# upk3a.L (LOC398743 protein) in Xenopus laevis [Q75W53]

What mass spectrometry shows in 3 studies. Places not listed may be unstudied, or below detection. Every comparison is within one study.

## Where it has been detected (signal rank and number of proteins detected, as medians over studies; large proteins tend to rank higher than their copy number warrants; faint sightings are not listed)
• oocytes — no. 1700 of 5100 (1 study)

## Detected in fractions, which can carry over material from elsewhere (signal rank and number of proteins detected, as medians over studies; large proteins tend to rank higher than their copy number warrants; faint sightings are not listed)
• egg extract, chromatin — no. 83 of 460 (1 study)
• egg extract, sucrose gradient fraction — no. 310 of 2000 (1 study)